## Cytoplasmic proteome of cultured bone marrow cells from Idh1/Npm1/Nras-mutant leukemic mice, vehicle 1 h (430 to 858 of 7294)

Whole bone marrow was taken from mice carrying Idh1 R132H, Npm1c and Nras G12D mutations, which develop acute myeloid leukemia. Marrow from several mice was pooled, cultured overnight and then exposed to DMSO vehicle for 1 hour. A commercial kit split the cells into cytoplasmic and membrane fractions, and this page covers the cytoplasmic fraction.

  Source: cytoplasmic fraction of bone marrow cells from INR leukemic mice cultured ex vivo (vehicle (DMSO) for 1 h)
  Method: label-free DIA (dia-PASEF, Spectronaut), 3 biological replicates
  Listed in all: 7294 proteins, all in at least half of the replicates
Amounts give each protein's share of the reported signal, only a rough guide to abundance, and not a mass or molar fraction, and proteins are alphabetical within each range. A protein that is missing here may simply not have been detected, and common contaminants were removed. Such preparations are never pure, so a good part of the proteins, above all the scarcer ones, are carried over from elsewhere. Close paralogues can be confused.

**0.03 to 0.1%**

| gene | protein |
| --- | --- |
| Aacs | Acetoacetyl-CoA synthetase |
| Aars1 | Alanine--tRNA ligase, cytoplasmic |
| Acly | ATP-citrate synthase |
| Acp1 | Low molecular weight phosphotyrosine protein phosphatase |
| Adh5 | Alcohol dehydrogenase class-3 |
| Aimp1 | Aminoacyl tRNA synthase complex-interacting multifunctional protein 1 |
| Ak2 | Adenylate kinase 2, mitochondrial |
| Anxa11 | Annexin A11 |
| Anxa7 | Annexin A7 |
| Ap1b1 | AP-1 complex subunit beta-1 |
| Arcn1 | Coatomer subunit delta |
| Arf4 | ADP-ribosylation factor 4 |
| Arhgap1 | Rho GTPase-activating protein 1 |
| Arhgap17 | Rho GTPase-activating protein 17 |
| Arhgap45 | Rho GTPase-activating protein 45 |
| Arhgef1 | Rho guanine nucleotide exchange factor 1 |
| Arpc5l | Actin-related protein 2/3 complex subunit 5-like protein |
| Atp6v1e1 | V-type proton ATPase subunit E 1 |
| Atp6v1h | V-type proton ATPase subunit H |
| Bax | Apoptosis regulator BAX |
| Bid | BH3-interacting domain death agonist |
| Bin1 | Myc box-dependent-interacting protein 1 |
| Bin2 | Bridging integrator 2 |
| Blmh | Bleomycin hydrolase |
| Blvra | Biliverdin reductase A |
| Blvrb | Flavin reductase (NADPH) |
| Btf3 | Transcription factor BTF3 |
| Bub3 | Mitotic checkpoint protein BUB3 |
| Cacybp | Calcyclin-binding protein |
| Cad | Multifunctional protein CAD |
| Calr | Calreticulin |
| Cand1 | Cullin-associated NEDD8-dissociated protein 1 |
| Capn1 | Calpain-1 catalytic subunit |
| Capn2 | Calpain-2 catalytic subunit |
| Capns1 | Calpain small subunit 1 |
| Casp1 | Caspase-1 |
| Casp8 | Caspase-8 |
| Cbx3 | Chromobox protein homolog 3 |
| Chmp4b | Charged multivesicular body protein 4b |
| Clta | Clathrin light chain A |
| Copa | Coatomer subunit alpha |
| Copb1 | Coatomer subunit beta |
| Copb2 | Coatomer subunit beta' |
| Copg1 | Coatomer subunit gamma-1 |
| Coro1b | Coronin-1B |
| Coro1c | Coronin-1C |
| Cpne1 | Copine-1 |
| Ctsb | Cathepsin B |
| Ctsc | Dipeptidyl peptidase 1 |
| Ctsd | Cathepsin D |
| Ctsh | Pro-cathepsin H |
| Cyfip1 | Cytoplasmic FMR1-interacting protein 1 |
| Dcps | m7GpppX diphosphatase |
| Dctn2 | Dynactin subunit 2 |
| Ddb1 | DNA damage-binding protein 1 |
| Ddx6 | Probable ATP-dependent RNA helicase DDX6 |
| Dek | Protein DEK |
| Dhx15 | ATP-dependent RNA helicase DHX15 |
| Dnajc8 | DnaJ homolog subfamily C member 8 |
| Dnm2 | Dynamin-2 |
| Dock2 | Dedicator of cytokinesis protein 2 |
| Dpp3 | Dipeptidyl peptidase 3 |
| Dync1h1 | Cytoplasmic dynein 1 heavy chain 1 |
| Eif1 | Eukaryotic translation initiation factor 1 |
| Eif1ax | Eukaryotic translation initiation factor 1A, X-chromosomal |
| Eif2s2 | Eukaryotic translation initiation factor 2 subunit 2 |
| Eif3d | Eukaryotic translation initiation factor 3 subunit D |
| Eif3h | Eukaryotic translation initiation factor 3 subunit H |
| Eif3i | Eukaryotic translation initiation factor 3 subunit I |
| Eif3k | Eukaryotic translation initiation factor 3 subunit K |
| Eif3l | Eukaryotic translation initiation factor 3 subunit L |
| Eif3m | Eukaryotic translation initiation factor 3 subunit M |
| Eif4a3 | Eukaryotic initiation factor 4A-III |
| Eif4e | Eukaryotic translation initiation factor 4E |
| Eif4g1 | Eukaryotic translation initiation factor 4 gamma 1 |
| Eif5 | Eukaryotic translation initiation factor 5 |
| Elavl1 | ELAV-like protein 1 |
| Elmo1 | Engulfment and cell motility protein 1 |
| Eml2 | Echinoderm microtubule-associated protein-like 2 |
| Eprs1 | Bifunctional glutamate/proline--tRNA ligase |
| Erh | Enhancer of rudimentary homolog |
| Ezr | Ezrin |
| Fam107b | Protein FAM107B |
| Farsb | Phenylalanine--tRNA ligase beta subunit |
| Fh | Fumarate hydratase, mitochondrial |
| Fkbp3 | Peptidyl-prolyl cis-trans isomerase FKBP3 |
| Fkbp4 | Peptidyl-prolyl cis-trans isomerase FKBP4 |
| Flnb | Filamin-B |
| Fmnl1 | Formin-like protein 1 |
| Fth1 | Ferritin heavy chain |
| Ftl1 | Ferritin light chain 1 |
| Gfus | GDP-L-fucose synthase |
| Glod4 | Glyoxalase domain-containing protein 4 |
| Glrx | Glutaredoxin-1 |
| Gltp | Glycolipid transfer protein |
| Gmps | GMP synthase [glutamine-hydrolyzing] |
| Got1 | Aspartate aminotransferase, cytoplasmic |
| Got2 | Aspartate aminotransferase, mitochondrial |
| Grk2 | Beta-adrenergic receptor kinase 1 |
| Gsdmd | Gasdermin-D |
| Gspt1 | Eukaryotic peptide chain release factor GTP-binding subunit ERF3A |
| Hars1 | Histidine--tRNA ligase, cytoplasmic |
| Heatr5a | HEAT repeat-containing protein 5A |
| Hmgcs1 | Hydroxymethylglutaryl-CoA synthase, cytoplasmic |
| Hnrnpa0 | Heterogeneous nuclear ribonucleoprotein A0 |
| Hnrnpd | Heterogeneous nuclear ribonucleoprotein D0 |
| Hnrnpm | Heterogeneous nuclear ribonucleoprotein M |
| Hnrnpul1 | Heterogeneous nuclear ribonucleoprotein U-like protein 1 |
| Hnrnpul2 | Heterogeneous nuclear ribonucleoprotein U-like protein 2 |
| Hpcal1 | Hippocalcin-like protein 1 |
| Hsp90b1 | Endoplasmin |
| Hspa1b/Hspa1a | Heat shock 70 kDa protein 1B |
| Hspa5 | Endoplasmic reticulum chaperone BiP |
| Hspe1 | 10 kDa heat shock protein, mitochondrial |
| Iars1 | Isoleucine--tRNA ligase, cytoplasmic |
| Il16 | Pro-interleukin-16 |
| Ilk | Scaffold protein ILK |
| Impa1 | Inositol monophosphatase 1 |
| Impa2 | Inositol monophosphatase 2 |
| Ipo5 | Importin-5 |
| Ipo7 | Importin-7 |
| Isyna1 | Inositol-3-phosphate synthase 1 |
| Itpr2 | Inositol 1,4,5-trisphosphate-gated calcium channel ITPR2 |
| Jpt1 | Jupiter microtubule associated homolog 1 |
| Lancl1 | Glutathione S-transferase LANCL1 |
| Lcn2 | Neutrophil gelatinase-associated lipocalin |
| Lsm4 | U6 snRNA-associated Sm-like protein LSm4 |
| Luc7l2 | Putative RNA-binding protein Luc7-like 2 |
| Lypla1 | Acyl-protein thioesterase 1 |
| Lypla2 | Acyl-protein thioesterase 2 |
| Lztfl1 | Leucine zipper transcription factor-like protein 1 |
| Mapk14 | Mitogen-activated protein kinase 14 |
| Mapk3 | Mitogen-activated protein kinase 3 |
| Mapre1 | Microtubule-associated protein RP/EB family member 1 |
| Mcm4 | DNA replication licensing factor MCM4 |
| Mdh2 | Malate dehydrogenase, mitochondrial |
| Mob1a | MOB kinase activator 1A |
| Msra | Mitochondrial peptide methionine sulfoxide reductase |
| Mthfd1 | C-1-tetrahydrofolate synthase, cytoplasmic |
| Mtpn | Myotrophin |
| Mvp | Major vault protein |
| Myg1 | MYG1 exonuclease |
| Myl1 | Myosin light chain 1/3, skeletal muscle isoform |
| Myo1f | Unconventional myosin-If |
| Nadk | NAD kinase |
| Naga | Alpha-N-acetylgalactosaminidase |
| Nasp | Nuclear autoantigenic sperm protein |
| Ngp | Neutrophilic granule protein |
| Niban1 | Protein Niban 1 |
| Nmral1 | NmrA-like family domain-containing protein 1 |
| Nolc1 | Nucleolar and coiled-body phosphoprotein 1 |
| Nsfl1c | NSFL1 cofactor p47 |
| Nsun2 | RNA cytosine C(5)-methyltransferase NSUN2 |
| Nudt21 | Cleavage and polyadenylation specificity factor subunit 5 |
| Numa1 | Nuclear mitotic apparatus protein 1 |
| Nutf2 | Nuclear transport factor 2 |
| P4hb | Protein disulfide-isomerase |
| Pafah1b1 | Platelet-activating factor acetylhydrolase IB subunit beta |
| Pdcd5 | Programmed cell death protein 5 |
| Pdcd6ip | Programmed cell death 6-interacting protein |
| Pdia3 | Protein disulfide-isomerase A3 |
| Pfas | Phosphoribosylformylglycinamidine synthase |
| Pfdn2 | Prefoldin subunit 2 |
| Pfkl | ATP-dependent 6-phosphofructokinase, liver type |
| Pgm1 | Phosphoglucomutase-1 |
| Pitpna | Phosphatidylinositol transfer protein alpha isoform |
| Plcg2 | 1-phosphatidylinositol 4,5-bisphosphate phosphodiesterase gamma-2 |
| Plekho2 | Pleckstrin homology domain-containing family O member 2 |
| Plin3 | Perilipin-3 |
| Ppa1 | Inorganic pyrophosphatase |
| Ppm1g | Protein phosphatase 1G |
| Ppp1ca | Serine/threonine-protein phosphatase PP1-alpha catalytic subunit |
| Ppp1cb | Serine/threonine-protein phosphatase PP1-beta catalytic subunit |
| Ppp1cc | Serine/threonine-protein phosphatase PP1-gamma catalytic subunit |
| Ppp1r7 | Protein phosphatase 1 regulatory subunit 7 |
| Ppp3ca | Protein phosphatase 3 catalytic subunit alpha |
| Prep | Prolyl endopeptidase |
| Prkar1a | cAMP-dependent protein kinase type I-alpha regulatory subunit |
| Prmt1 | Protein arginine N-methyltransferase 1 |
| Prps1 | Ribose-phosphate pyrophosphokinase 1 |
| Psmb6 | Proteasome subunit beta type-6 |
| Psmb9 | Proteasome subunit beta type-9 |
| Psmc2 | 26S proteasome regulatory subunit 7 |
| Psmc4 | 26S proteasome regulatory subunit 6B |
| Psmc6 | 26S proteasome regulatory subunit 10B |
| Psmd1 | 26S proteasome non-ATPase regulatory subunit 1 |
| Psmd12 | 26S proteasome non-ATPase regulatory subunit 12 |
| Psmd13 | 26S proteasome non-ATPase regulatory subunit 13 |
| Psmd14 | 26S proteasome non-ATPase regulatory subunit 14 |
| Psmd3 | 26S proteasome non-ATPase regulatory subunit 3 |
| Psmd4 | 26S proteasome non-ATPase regulatory subunit 4 |
| Psmd5 | 26S proteasome non-ATPase regulatory subunit 5 |
| Psmd6 | 26S proteasome non-ATPase regulatory subunit 6 |
| Psmd8 | 26S proteasome non-ATPase regulatory subunit 8 |
| Psme3 | Proteasome activator complex subunit 3 |
| Ptbp1 | Polypyrimidine tract-binding protein 1 |
| Ptgr1 | Prostaglandin reductase 1 |
| Ptpa | Serine/threonine-protein phosphatase 2A activator |
| Puf60 | Poly(U)-binding-splicing factor PUF60 |
| Qars1 | Glutamine--tRNA ligase |
| Rad23b | UV excision repair protein RAD23 homolog B |
| Rap1b | Ras-related protein Rap-1b |
| Rars1 | Arginine--tRNA ligase, cytoplasmic |
| Rbm39 | RNA-binding protein 39 |
| Rcsd1 | CapZ-interacting protein |
| Rnmt | mRNA cap guanine-N(7) methyltransferase |
| Rnpep | Aminopeptidase B |
| Rpia | Ribose-5-phosphate isomerase |
| Rpl23 | Large ribosomal subunit protein uL14 |
| Rpl29 | Large ribosomal subunit protein eL29 |
| Rps26 | Small ribosomal subunit protein eS26 |
| Rps29 | Small ribosomal subunit protein uS14 |
| Rps6ka3 | Ribosomal protein S6 kinase alpha-3 |
| Rrm1 | Ribonucleoside-diphosphate reductase large subunit |
| Rsu1 | Ras suppressor protein 1 |
| Rtcb | RNA-splicing ligase RtcB homolog |
| Rttn | Rotatin |
| Ruvbl2 | RuvB-like 2 |
| S100a13 | Protein S100-A13 |
| S100a8 | Protein S100-A8 |
| Sae1 | SUMO-activating enzyme subunit 1 |
| Sars1 | Serine--tRNA ligase, cytoplasmic |
| Sash3 | SAM and SH3 domain-containing protein 3 |
| Selenbp1 | Methanethiol oxidase |
| Septin2 | Septin-2 |
| Septin7 | Septin-7 |
| Septin9 | Septin-9 |
| Sf1 | Splicing factor 1 |
| Sf3a3 | Splicing factor 3A subunit 3 |
| Sf3b1 | Splicing factor 3B subunit 1 |
| Sf3b2 | Splicing factor 3B subunit 2 |
| Sf3b3 | Splicing factor 3B subunit 3 |
| Sh3kbp1 | SH3 domain-containing kinase-binding protein 1 |
| Snd1 | Staphylococcal nuclease domain-containing protein 1 |
| Snrnp70 | U1 small nuclear ribonucleoprotein 70 kDa |
| Snrpd1 | Small nuclear ribonucleoprotein Sm D1 |
| Snrpd2 | Small nuclear ribonucleoprotein Sm D2 |
| Snx1 | Sorting nexin-1 |
| Snx5 | Sorting nexin-5 |
| Sord | Sorbitol dehydrogenase |
| Spr | Sepiapterin reductase |
| Srbd1 | S1 RNA-binding domain-containing protein 1 |
| Srsf5 | Serine/arginine-rich splicing factor 5 |
| Srsf7 | Serine/arginine-rich splicing factor 7 |
| Stat1 | Signal transducer and activator of transcription 1 |
| Sumo3 | Small ubiquitin-related modifier 3 |
| Tardbp | TAR DNA-binding protein 43 |
| Tars1 | Threonine--tRNA ligase 1, cytoplasmic |
| Tcea1 | Transcription elongation factor A protein 1 |
| Tmod3 | Tropomodulin-3 |
| Tmsb10 | Thymosin beta-10 |
| Tnfaip8l2 | Tumor necrosis factor alpha-induced protein 8-like protein 2 |
| Tnpo1 | Transportin-1 |
| Tpd52 | Tumor protein D52 |
| Tpm4 | Tropomyosin alpha-4 chain |
| Tra2b | Transformer-2 protein homolog beta |
| Twf2 | Twinfilin-2 |
| Txndc17 | Thioredoxin domain-containing protein 17 |
| Txnrd1 | Thioredoxin reductase 1, cytoplasmic |
| U2af1 | Splicing factor U2AF 35 kDa subunit |
| Uba2 | SUMO-activating enzyme subunit 2 |
| Ube2d3 | Ubiquitin-conjugating enzyme E2 D3 |
| Uchl3 | Ubiquitin carboxyl-terminal hydrolase isozyme L3 |
| Uchl5 | Ubiquitin carboxyl-terminal hydrolase isozyme L5 |
| Umps | Uridine 5'-monophosphate synthase |
| Usp14 | Ubiquitin carboxyl-terminal hydrolase 14 |
| Vasp | Vasodilator-stimulated phosphoprotein |
| Vat1 | Synaptic vesicle membrane protein VAT-1 homolog |
| Vav1 | Proto-oncogene vav |
| Vps26a | Vacuolar protein sorting-associated protein 26A |
| Vps35 | Vacuolar protein sorting-associated protein 35 |
| Vps4b | Vacuolar protein sorting-associated protein 4B |
| Vps52 | Vacuolar protein sorting-associated protein 52 homolog |
| Wars1 | Tryptophan--tRNA ligase, cytoplasmic |
| Was | Actin nucleation-promoting factor WAS |
| Washc5 | WASH complex subunit 5 |
| Wipf1 | WAS/WASL-interacting protein family member 1 |
| Xpnpep1 | Xaa-Pro aminopeptidase 1 |
| Xpo1 | Exportin-1 |
| Yars1 | Tyrosine--tRNA ligase, cytoplasmic |
| Ybx1 | Y-box-binding protein 1 |
| Ybx3 | Y-box-binding protein 3 |
| Ywhaq | 14-3-3 protein theta |
| Zyx | Zyxin |

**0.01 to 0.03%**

| gene | protein name |
| --- | --- |
| Abce1 | ATP-binding cassette sub-family E member 1 |
| Aco1 | Cytoplasmic aconitate hydratase |
| Actbl2 | Beta-actin-like protein 2 |
| Actr1a | Alpha-centractin |
| Acyp1 | Acylphosphatase-1 |
| Adar | Double-stranded RNA-specific adenosine deaminase |
| Adsl | Adenylosuccinate lyase |
| Aip | AH receptor-interacting protein |
| Aldh16a1 | Aldehyde dehydrogenase family 16 member A1 |
| Ap2b1 | AP-2 complex subunit beta |
| Apbb1ip | Amyloid beta A4 precursor protein-binding family B member 1-interacting protein |
| Api5 | Apoptosis inhibitor 5 |
| Arap1 | Arf-GAP with Rho-GAP domain, ANK repeat and PH domain-containing protein 1 |
| Arhgef2 | Rho guanine nucleotide exchange factor 2 |
| Arhgef7 | Rho guanine nucleotide exchange factor 7 |
| Bola2 | BolA-like protein 2 |
| Cast | Calpastatin |
| Cdk1 | Cyclin-dependent kinase 1 |
| Cdk6 | Cyclin-dependent kinase 6 |
| Cirbp | Cold-inducible RNA-binding protein |
| Clns1a | Methylosome subunit pICln |
| Cnn2 | Calponin-2 |
| Copg2 | Coatomer subunit gamma-2 |
| Cops3 | COP9 signalosome complex subunit 3 |
| Copz1 | Coatomer subunit zeta-1 |
| Crkl | Crk-like protein |
| Cs | Citrate synthase, mitochondrial |
| Csde1 | Cold shock domain-containing protein E1 |
| Csk | Tyrosine-protein kinase CSK |
| Csnk2a1 | Casein kinase II subunit alpha |
| Ctss | Cathepsin S |
| Ddi2 | Protein DDI1 homolog 2 |
| Ddx1 | ATP-dependent RNA helicase DDX1 |
| Ddx39b | Spliceosome RNA helicase Ddx39b |
| Ddx46 | Probable ATP-dependent RNA helicase DDX46 |
| Diaph1 | Protein diaphanous homolog 1 |
| Dkc1 | H/ACA ribonucleoprotein complex subunit DKC1 |
| Dnpep | Aspartyl aminopeptidase |
| Drg1 | Developmentally-regulated GTP-binding protein 1 |
| Dynlrb1 | Dynein light chain roadblock-type 1 |
| Ecpas | Proteasome adapter and scaffold protein ECM29 |
| Ehd1 | EH domain-containing protein 1 |
| Ehd4 | EH domain-containing protein 4 |
| Eif2a | Eukaryotic translation initiation factor 2A |
| Eif3g | Eukaryotic translation initiation factor 3 subunit G |
| Eif4b | Eukaryotic translation initiation factor 4B |
| Eif5b | Eukaryotic translation initiation factor 5B |
| Eloc | Elongin-C |
| Farsa | Phenylalanine--tRNA ligase alpha subunit |
| Fbl | rRNA 2'-O-methyltransferase fibrillarin |
| Flii | Protein flightless-1 homolog |
| G3bp2 | Ras GTPase-activating protein-binding protein 2 |
| Get3 | ATPase GET3 |
| Glo1 | Lactoylglutathione lyase |
| Glrx3 | Glutaredoxin-3 |
| Gnpda1 | Glucosamine-6-phosphate deaminase 1 |
| Gpd1l | Glycerol-3-phosphate dehydrogenase 1-like protein |
| Gtpbp1 | GTP-binding protein 1 |
| Gvin1 | Interferon-induced very large GTPase 1 |
| Gyg1 | Glycogenin-1 |
| Hdlbp | Vigilin |
| Hexb | Beta-hexosaminidase subunit beta |
| Hk1 | Hexokinase-1 |
| Hnrnpc | Heterogeneous nuclear ribonucleoproteins C1/C2 |
| Hnrnph2 | Heterogeneous nuclear ribonucleoprotein H2 |
| Idi1 | Isopentenyl-diphosphate Delta-isomerase 1 |
| Iqgap2 | Ras GTPase-activating-like protein IQGAP2 |
| Itgb2 | Integrin beta-2 |
| Jpt2 | Jupiter microtubule associated homolog 2 |
| Kcnab2 | Voltage-gated potassium channel subunit beta-2 |
| Kif5b | Kinesin-1 heavy chain |
| Kpna2 | Importin subunit alpha-1 |
| Larp1 | La-related protein 1 |
| Lrrc47 | Leucine-rich repeat-containing protein 47 |
| Lrrfip1 | Leucine-rich repeat flightless-interacting protein 1 |
| Lsm3 | U6 snRNA-associated Sm-like protein LSm3 |
| Lsm5 | U6 snRNA-associated Sm-like protein LSm5 |
| Macroh2a1 | Core histone macro-H2A.1 |
| Map2k1 | Dual specificity mitogen-activated protein kinase kinase 1 |
| Map4 | Microtubule-associated protein 4 |
| Mars1 | Methionine--tRNA ligase, cytoplasmic |
| Mat2b | Methionine adenosyltransferase 2 subunit beta |
| Mical1 | [F-actin]-monooxygenase MICAL1 |
| Mri1 | Methylthioribose-1-phosphate isomerase |
| Myh10 | Myosin-10 |
| Nampt | Nicotinamide phosphoribosyltransferase |
| Napsa | Napsin-A |
| Nckap1l | Nck-associated protein 1-like |
| Niban2 | Protein Niban 2 |
| Nmt1 | Glycylpeptide N-tetradecanoyltransferase 1 |
| Nop58 | Nucleolar protein 58 |
| Pafah1b2 | Platelet-activating factor acetylhydrolase IB subunit alpha2 |
| Pafah1b3 | Platelet-activating factor acetylhydrolase IB subunit alpha1 |
| Parvg | Gamma-parvin |
| Pcnp | PEST proteolytic signal-containing nuclear protein |
| Pdcd10 | Programmed cell death protein 10 |
| Pdcd4 | Programmed cell death protein 4 |
| Pdcd6 | Programmed cell death protein 6 |
| Pepd | Xaa-Pro dipeptidase |
| Pfdn1 | Prefoldin subunit 1 |
| Pfdn5 | Prefoldin subunit 5 |
| Plpbp | Pyridoxal phosphate homeostasis protein |
| Ppid | Peptidyl-prolyl cis-trans isomerase D |
| Ppp2r5c | Serine/threonine-protein phosphatase 2A 56 kDa regulatory subunit gamma isoform |
| Prmt5 | Protein arginine N-methyltransferase 5 |
| Prpf19 | Pre-mRNA-processing factor 19 |
| Psmb7 | Proteasome subunit beta type-7 |
| Qdpr | Dihydropteridine reductase |
| Rab11b | Ras-related protein Rab-11B |
| Rab1a | Ras-related protein Rab-1A |
| Rab7a | Ras-related protein Rab-7a |
| Ripk3 | Receptor-interacting serine/threonine-protein kinase 3 |
| Rpa1 | Replication protein A 70 kDa DNA-binding subunit |
| Rpl36a | Large ribosomal subunit protein eL42 |
| Rps27 | Small ribosomal subunit protein eS27 |
| Rps6ka1 | Ribosomal protein S6 kinase alpha-1 |
| Sec31a | Protein transport protein Sec31A |
| Septin11 | Septin-11 |
| Sf3a1 | Splicing factor 3A subunit 1 |
| Sfpq | Splicing factor, proline- and glutamine-rich |
| Shmt1 | Serine hydroxymethyltransferase, cytosolic |
| Snrpa1 | U2 small nuclear ribonucleoprotein A' |
| Sptbn1 | Spectrin beta chain, non-erythrocytic 1 |
| Srp14 | Signal recognition particle 14 kDa protein |
| Srp68 | Signal recognition particle subunit SRP68 |
| Srrm1 | Serine/arginine repetitive matrix protein 1 |
| Srrt | Serrate RNA effector molecule homolog |
| Stat5a | Signal transducer and activator of transcription 5A |
| Stfa1 | Stefin-1 |
| Strap | Serine-threonine kinase receptor-associated protein |
| Tbca | Tubulin-specific chaperone A |
| Tbcb | Tubulin-folding cofactor B |
| Tpd52l2 | Tumor protein D54 |
| Tpp2 | Tripeptidyl-peptidase 2 |
| Trappc12 | Trafficking protein particle complex subunit 12 |
| Trmt112 | Multifunctional methyltransferase subunit TRM112-like protein |
| Tsn | Translin |
| Tubb4a | Tubulin beta-4A chain |
| U2af2 | Splicing factor U2AF 65 kDa subunit |
| Ube2m | NEDD8-conjugating enzyme Ubc12 |
| Ugp2 | UTP--glucose-1-phosphate uridylyltransferase |
| Upf1 | Regulator of nonsense transcripts 1 |
| Vav3 | Guanine nucleotide exchange factor VAV3 |
| Vrk1 | Serine/threonine-protein kinase VRK1 |
| Vta1 | Vacuolar protein sorting-associated protein VTA1 homolog |